== CTHT_0026990 Uncharacterized protein, Chaetomium thermophilum ==

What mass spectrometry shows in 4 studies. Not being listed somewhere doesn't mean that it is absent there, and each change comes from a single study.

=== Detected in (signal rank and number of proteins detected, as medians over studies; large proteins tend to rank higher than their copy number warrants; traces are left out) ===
  cultured cells — no. 920 of 5000 (1 study)
  mycelium — no. 930 of 3700 (1 study)

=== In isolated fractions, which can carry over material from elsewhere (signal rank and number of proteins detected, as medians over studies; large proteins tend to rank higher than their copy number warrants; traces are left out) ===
  cultured cells, high-molecular-weight SEC fractions — no. 730 of 3000 (1 study)

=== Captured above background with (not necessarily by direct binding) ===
  anti-FLAG pull-downs from Chaetomium thermophilum membranes | SND3-TwinStrep/CCDC47-FLAG pull-down vs wild-type control pull-down | quantified only in SND3/CCDC47 IP (n=4)
  ribosome-pellet fraction of anti-FLAG pull-downs from Chaetomium thermophilum membranes | SND3-TwinStrep/CCDC47-FLAG pull-down vs wild-type control pull-down, both in the ribosome-pellet fraction | quantified only in SND3/CCDC47 pellet (n=4)